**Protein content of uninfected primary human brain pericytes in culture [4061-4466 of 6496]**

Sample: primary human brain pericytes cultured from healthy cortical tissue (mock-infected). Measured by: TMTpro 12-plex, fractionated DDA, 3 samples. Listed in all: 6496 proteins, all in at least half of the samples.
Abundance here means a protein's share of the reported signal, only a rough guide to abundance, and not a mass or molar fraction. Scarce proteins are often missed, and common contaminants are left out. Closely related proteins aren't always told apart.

Rank	Gene	Abundance (ppm)
4061	GTF2A1	19
4062	ECSIT	19
4063	NMNAT1	19
4064	NECAP1	19
4065	KIF13A	19
4066	SETD1A	19
4067	SOS1	19
4068	ESF1	19
4069	CEP295	19
4070	PSME4	19
4071	HLTF	19
4072	EXOSC9	19
4073	HIRA	19
4074	POLR2M	19
4075	C2CD2	19
4076	TRAPPC9	19
4077	AKT2	19
4078	PARD3	19
4079	AKAP11	19
4080	GTF2H4	19
4081	RNASEH2B	19
4082	DCUN1D3	19
4083	SDR39U1	19
4084	TSPAN14	19
4085	C9orf78	19
4086	VEZT	19
4087	THOC6	19
4088	EI24	19
4089	INTS9	19
4090	FITM2	19
4091	LANCL2	19
4092	INTS7	19
4093	GOLPH3L	19
4094	COMMD9	18
4095	BLOC1S3	18
4096	BLOC1S5	18
4097	TMBIM6	18
4098	POP7	18
4099	UTP25	18
4100	ASF1A	18
4101	NOMO1	18
4102	CWF19L1	18
4103	CHMP4A	18
4104	PPP6R1	18
4105	NUDT15	18
4106	URB1	18
4107	FGFR1OP2	18
4108	TMCO3	18
4109	EFNB2	18
4110	BET1L	18
4111	ANLN	18
4112	MGST2	18
4113	NHLRC3	18
4114	PHC2	18
4115	ARHGAP12	18
4116	MT2A	18
4117	CCNT1	18
4118	VPS13A	18
4119	WDR81	18
4120	PNPO	18
4121	JUNB	18
4122	GALK2	18
4123	PDCL3	18
4124	ANTXR1	18
4125	XIAP	18
4126	ABCB6	18
4127	C11orf54	18
4128	ATG9A	18
4129	RBM5	18
4130	PRCC	18
4131	PHKA1	18
4132	EMG1	18
4133	WIPF2	18
4134	CD74	18
4135	TBC1D20	18
4136	MED20	18
4137	CDK2	18
4138	MBLAC2	18
4139	USP16	18
4140	PNPLA2	18
4141	IMPACT	18
4142	SLC38A10	18
4143	MRPL51	18
4144	RAC3	18
4145	NUF2	18
4146	LAS1L	18
4147	PGK2	18
4148	TSPAN4	18
4149	TNPO2	18
4150	INPP1	18
4151	WDR24	18
4152	DIPK2A	18
4153	CHUK	18
4154	CDK11B	18
4155	ISCA2	18
4156	ERCC5	18
4157	GNE	18
4158	TBC1D8B	18
4159	RSL24D1	18
4160	SERPING1	17
4161	MGAT4B	17
4162	GALNT5	17
4163	MAP2K3	17
4164	APIP	17
4165	HSPBP1	17
4166	RPLP1	17
4167	BUD23	17
4168	NDUFAF1	17
4169	SEMA4B	17
4170	TMEM63A	17
4171	TGFB1I1	17
4172	DOCK1	17
4173	MGRN1	17
4174	TBCEL	17
4175	DNAJB2	17
4176	CCDC91	17
4177	INTS6	17
4178	DMAP1	17
4179	ROBO1	17
4180	FAM234A	17
4181	C19orf53	17
4182	PHACTR4	17
4183	PHF3	17
4184	DOCK10	17
4185	SCLY	17
4186	QSOX1	17
4187	MT-ND4	17
4188	SUPT4H1	17
4189	SCYL3	17
4190	PLEKHM2	17
4191	SLC17A5	17
4192	MRPS10	17
4193	PPP1R2	17
4194	TTC13	17
4195	SLC16A7	17
4196	MT-CO3	17
4197	STX17	17
4198	DOCK9	17
4199	UBE2S	17
4200	NEK7	17
4201	CSNK1G3	17
4202	HIF1AN	17
4203	SSU72	17
4204	ZEB2	17
4205	MSRB3	17
4206	SPC25	17
4207	FXN	17
4208	MVD	17
4209	RABGGTA	17
4210	GTF3C3	17
4211	ZFP91	17
4212	PNKP	17
4213	IMPA2	17
4214	VCAN	17
4215	WDR7	17
4216	METTL26	17
4217	SUMF1	17
4218	RBM34	17
4219	VPS36	17
4220	KIF20A	17
4221	YEATS4	17
4222	IDUA	17
4223	MCM3AP	17
4224	MICALL2	17
4225	UBN1	17
4226	C5orf24	17
4227	GPAA1	17
4228	TYK2	17
4229	STX10	17
4230	CEP55	17
4231	PEX16	17
4232	PHKG2	17
4233	POLG	17
4234	GFER	17
4235	NUBPL	17
4236	UBASH3B	16
4237	COX20	16
4238	C2CD5	16
4239	ARID2	16
4240	CUX1	16
4241	BTN2A1	16
4242	THUMPD3	16
4243	CCDC69	16
4244	MPC2	16
4245	DDX55	16
4246	MYADM	16
4247	POMGNT2	16
4248	DNAJC17	16
4249	LDAH	16
4250	ITGA1	16
4251	LYRM2	16
4252	Q6ZSR9	16
4253	STX6	16
4254	PSD3	16
4255	SESTD1	16
4256	TTYH3	16
4257	VRK2	16
4258	FBXO38	16
4259	KLC4	16
4260	PTPMT1	16
4261	NRBF2	16
4262	SERINC1	16
4263	UBE2R2	16
4264	CDC42EP1	16
4265	NDUFAF7	16
4266	NISCH	16
4267	COIL	16
4268	RPP25L	16
4269	MCUB	16
4270	TRMT2A	16
4271	ARAP1	16
4272	GPATCH8	16
4273	LGALS8	16
4274	ATP5PF	16
4275	RPTOR	16
4276	PARS2	16
4277	CENPC	16
4278	UBE2Q1	16
4279	EIF4ENIF1	16
4280	GATB	16
4281	MSMO1	16
4282	PEX19	16
4283	POLR3A	16
4284	SYF2	16
4285	STARD7	16
4286	RNF181	16
4287	ZFX	16
4288	MRM1	16
4289	GSTA4	16
4290	RASA3	16
4291	BCR	16
4292	ZDHHC5	16
4293	DHX58	16
4294	HSCB	16
4295	SH3BP4	16
4296	TEAD1	16
4297	NLE1	16
4298	ANTXR2	16
4299	SPPL2A	16
4300	RND3	16
4301	IPO8	16
4302	ABCC2	16
4303	FGD4	15
4304	CCDC137	15
4305	MRPL57	15
4306	ZFYVE19	15
4307	MTHFS	15
4308	ATG12	15
4309	TTC17	15
4310	TRAPPC13	15
4311	STRN4	15
4312	FBXL8	15
4313	RHBDD2	15
4314	PPP4C	15
4315	SLC4A7	15
4316	CALCOCO1	15
4317	BCAS3	15
4318	SFSWAP	15
4319	DCUN1D5	15
4320	PATL1	15
4321	MLST8	15
4322	ZNF346	15
4323	B4GAT1	15
4324	NRP2	15
4325	ELP3	15
4326	NSMCE2	15
4327	POLR1E	15
4328	VPS50	15
4329	GSTT2B	15
4330	TTC38	15
4331	HSD17B2	15
4332	PSEN1	15
4333	CASP6	15
4334	WDR45B	15
4335	DR1	15
4336	WDR4	15
4337	BCL2L1	15
4338	EXOSC8	15
4339	CSF1	15
4340	ATPAF2	15
4341	LTN1	15
4342	SYNRG	15
4343	HIKESHI	15
4344	SLC43A3	15
4345	FRG1	15
4346	GPR107	15
4347	SCYL2	15
4348	GNB4	15
4349	OSBPL1A	15
4350	PRDM2	15
4351	RWDD4	15
4352	MT-ND5	15
4353	CFH	15
4354	CDC123	15
4355	NEK1	15
4356	SH3BP2	15
4357	ORC2	15
4358	DHX38	15
4359	WASHC2A	15
4360	MED16	15
4361	RTL8C	15
4362	ETV6	15
4363	PRKACB	15
4364	TOE1	15
4365	EFNA5	15
4366	LRSAM1	15
4367	ELOVL1	15
4368	CXXC1	15
4369	BRD7	15
4370	EHBP1	15
4371	TSC1	15
4372	RABGEF1	15
4373	RICTOR	15
4374	PITPNC1	15
4375	CREB1	15
4376	GSPT2	15
4377	TBX3	15
4378	TBCC	15
4379	UVRAG	15
4380	GTF2E1	15
4381	SURF1	15
4382	CNOT10	15
4383	CFB	15
4384	PKP3	15
4385	NEMP1	15
4386	NUDT19	15
4387	LLPH	15
4388	OSBPL7	15
4389	WDR20	15
4390	SUOX	15
4391	TBC1D4	15
4392	PFKFB3	15
4393	TIMP2	15
4394	ATF1	15
4395	HAUS3	15
4396	PHLDB2	15
4397	COL3A1	15
4398	NLRC4	15
4399	HGH1	15
4400	CDC40	15
4401	VASN	15
4402	C8orf33	14
4403	RAB2B	14
4404	NEGR1	14
4405	EEFSEC	14
4406	CERS5	14
4407	OAS1	14
4408	CLSTN1	14
4409	TRIM26	14
4410	LIG1	14
4411	ARHGAP24	14
4412	COPZ2	14
4413	YIF1A	14
4414	HDAC3	14
4415	SURF6	14
4416	PTRHD1	14
4417	ZNG1B	14
4418	ATP6V0A2	14
4419	PCBD1	14
4420	SHROOM3	14
4421	PCDHGC3	14
4422	MPHOSPH6	14
4423	NCS1	14
4424	UBAP1	14
4425	TRUB1	14
4426	FANCM	14
4427	CDC34	14
4428	AKAP17A	14
4429	TXLNB	14
4430	RFC1	14
4431	UCKL1	14
4432	GPN1	14
4433	TSEN34	14
4434	CUTA	14
4435	CD99	14
4436	CIP2A	14
4437	CNR1	14
4438	GCSH	14
4439	MOB3A	14
4440	TRMT61B	14
4441	ACAD8	14
4442	ANKRD44	14
4443	ZHX3	14
4444	ATF7IP	14
4445	POLE3	14
4446	EAF1	14
4447	PDE6D	14
4448	C1D	14
4449	LRRC8E	14
4450	USP48	14
4451	RNF123	14
4452	CFAP36	14
4453	ZGPAT	14
4454	WDR89	14
4455	INTS2	14
4456	CAPN7	14
4457	MYO1F	14
4458	SLC27A3	14
4459	DDX51	14
4460	OSBPL3	14
4461	DCBLD2	14
4462	UNC5B	14
4463	EHMT1	14
4464	AGPAT5	14
4465	TTC21B	14
4466	TERF2	14